# PA3135, Probable transcriptional regulator in Pseudomonas aeruginosa

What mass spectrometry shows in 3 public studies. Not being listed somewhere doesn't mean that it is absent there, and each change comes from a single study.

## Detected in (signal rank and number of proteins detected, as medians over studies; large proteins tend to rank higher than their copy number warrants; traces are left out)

cultured cells  rank 2200 of 3300 (2 studies, 1800 to 2600)
cultured cells (Pseudomonas aeruginosa with Pseudomonas phage WCHPA-P1)  rank 2300 of 3400 (1 study)

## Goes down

oxaborole-resistant mutant 10 vs wild type, in Pseudomonas aeruginosa cultured in LB medium to early stationary phase: 1.5-fold (n=4)
oxaborole-resistant mutant 11 vs wild type, in Pseudomonas aeruginosa cultured in LB medium to early stationary phase: 1.7-fold (n=4)